ogdhb (2-oxoglutarate dehydrogenase complex component E1), Danio rerio [E7EZ05]

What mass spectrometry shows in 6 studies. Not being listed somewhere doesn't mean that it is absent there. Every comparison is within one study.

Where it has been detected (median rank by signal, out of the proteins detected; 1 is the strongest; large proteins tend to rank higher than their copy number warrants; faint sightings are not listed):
  sperm: no. 1800 of 4700 (1 study)
  larva: no. 2100 of 6000 (1 study)
  PAC2 cells: no. 2500 of 6400 (1 study)
  liver: no. 2700 of 5200 (1 study)
  larval trunk: no. 3300 of 5700 (1 study)
  embryo: no. 4200 of 7700 (1 study)